# RAB10 (small monomeric GTPase) in Macaca mulatta

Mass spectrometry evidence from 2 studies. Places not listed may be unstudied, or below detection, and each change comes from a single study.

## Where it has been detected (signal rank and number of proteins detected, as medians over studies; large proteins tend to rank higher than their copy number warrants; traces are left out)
hypothalamus [no. 530 of 6100 (1 study)]
supramarginal gyrus [no. 610 of 6200 (1 study)]
dorsolateral prefrontal cortex [no. 280 of 1100 (1 study)]
entorhinal cortex [no. 310 of 1300 (1 study)]
superior temporal gyrus [no. 740 of 6000 (1 study)]
hippocampus [no. 820 of 5800 (1 study)]
primary visual cortex [no. 380 of 1200 (1 study)]
cecum [no. 1000 of 6500 (1 study)]
duodenum [no. 1000 of 5900 (1 study)]
lung [no. 1100 of 6200 (1 study)]
skeletal muscle [no. 700 of 2000 (1 study)]
ovary [no. 1100 of 4400 (1 study)]
spleen [no. 1400 of 6400 (1 study)]
thymus [no. 1400 of 6800 (1 study)]
stomach [no. 1500 of 6600 (1 study)]
uterus [no. 1200 of 4800 (1 study)]
pituitary gland [no. 1600 of 7200 (1 study)]
adrenal gland [no. 1600 of 7100 (1 study)]
kidney [no. 1500 of 5900 (1 study)]
thyroid gland [no. 1400 of 5000 (1 study)]
aortic arch [no. 1400 of 4800 (1 study)]
femoral vein [no. 1200 of 3300 (1 study)]
fallopian tube [no. 1700 of 6400 (1 study)]
frontal pole [no. 1700 of 6000 (1 study)]
skin of back [no. 1800 of 5300 (1 study)]
ileocecum [no. 1900 of 5300 (1 study)]
heart [no. 1500 of 3300 (1 study)]
femoral artery [no. 1600 of 3500 (1 study)]
pancreas [no. 2100 of 5300 (1 study)]
liver [no. 2700 of 4900 (1 study)]
carotid artery [no. 3000 of 4500 (1 study)]